# Glycine max GLYMA_13G176000 (SHSP domain-containing protein) [A0A0R0GPZ3]

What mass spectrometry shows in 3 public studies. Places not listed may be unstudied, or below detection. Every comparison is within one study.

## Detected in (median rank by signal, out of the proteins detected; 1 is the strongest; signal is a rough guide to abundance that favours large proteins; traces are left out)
- tempeh (microbial community with Glycine max); #620 of 1100 (1 study)
- radicle; #2100 of 3100 (1 study)

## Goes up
- flooding (2 days) vs non-flooded, in mutant line, in roots including hypocotyl of 4-day-old soybean seedlings, flooding-tolerant mutant line: 2.8× (n=3)